== Positive-mode lipids in latex of Hevea guianensis var. collina ==

Latex was tapped from seven-year-old Hevea guianensis var. collina trees in a Hevea species collection in Indonesia. This wild relative of the rubber tree makes latex that is not used commercially. Lipids were extracted with chloroform and methanol and measured by reversed-phase LC-MS/MS in positive ion mode, which mainly captures neutral lipids, steryl glycosides, ceramides and galactolipids.

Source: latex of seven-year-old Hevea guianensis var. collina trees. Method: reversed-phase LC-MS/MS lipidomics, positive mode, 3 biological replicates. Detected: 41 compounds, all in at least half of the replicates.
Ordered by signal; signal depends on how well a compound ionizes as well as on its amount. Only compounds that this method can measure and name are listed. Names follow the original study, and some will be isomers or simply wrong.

rank	metabolite	detected_in
1	TG 18:1_18:1_18:2	3/3
2	TG 18:1_18:2_18:2	3/3
3	TG 20:0_18:1_18:2	3/3
4	TG 18:0_18:1_18:2	3/3
5	ASG 29:1;O;Hex;FA 18:0	3/3
6	TG 18:2_18:2_18:2	3/3
7	ASG 29:1;O;Hex;FA 20:0	3/3
8	TG 16:0_18:2_18:2	3/3
9	TG 16:0_18:1_18:2	3/3
10	TG 16:0_18:1_18:1	3/3
11	ASG 29:1;O;Hex;FA 18:2	3/3
12	ASG 29:1;O;Hex;FA 18:1	3/3
13	HexCer 18:1;O3/24:0;(2OH)	3/3
14	Cer 18:0;O3/24:0;O	3/3
15	TG 18:0_18:1_18:1	3/3
16	TG 20:0_18:1_18:1	3/3
17	ASG 29:1;O;Hex;FA 20:2	3/3
18	TG 18:2_18:2_18:3	3/3
19	Cer 18:1;O3/24:0;(2OH)	3/3
20	HexCer 18:2;O2/18:0;O	3/3
21	ASG 29:1;O;Hex;FA 22:2	3/3
22	HexCer 18:1;O3/26:0;(2OH)	3/3
23	ST 29:1;O	3/3
24	Cer 18:0;O3/23:0;O	3/3
25	ASG 29:1;O;Hex;FA 20:4	3/3
26	HexCer 18:1;O3/25:0;(2OH)	3/3
27	HexCer 18:1;O3/23:0;(2OH)	3/3
28	Cer 18:0;O3/25:0;(2OH)	3/3
29	DG 18:0_18:2	3/3
30	HexCer 18:2;O2/24:0;O	3/3
31	HexCer 18:2;O2/16:0;O	3/3
32	ASG 29:1;O;Hex;FA 18:3	3/3
33	Cer 18:1;O3/22:0;(2OH)	3/3
34	DGDG 18:0_18:2	2/3
35	HexCer 18:2;O2/20:0;O	3/3
36	DG 18:1_18:2	3/3
37	ASG 29:2;O;Hex;FA 18:2	3/3
38	Cer 18:1;O3/23:0;(2OH)	3/3
39	DGDG 18:0_18:1	2/3
40	DGDG 18:1_18:2	2/3
41	DG 18:0_18:1	3/3

Triacylglycerols rich in oleate and linoleate head the list, with acylated hexosyl sitosterols close behind. Hydroxylated ceramides and hexosylceramides with very-long acyl chains make up most of the remaining rows.